GSTZ1 (Uncharacterized protein) in Cavia porcellus [H0UWL2]

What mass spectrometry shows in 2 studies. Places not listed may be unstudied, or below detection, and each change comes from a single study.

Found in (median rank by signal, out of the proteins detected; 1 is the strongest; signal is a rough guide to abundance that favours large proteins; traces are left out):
* cochlea — no. 820 of 1300 (1 study)
* choroid — no. 2500 of 6700 (1 study)
* sclera — no. 2500 of 6100 (1 study)
* retina — no. 2700 of 6600 (1 study)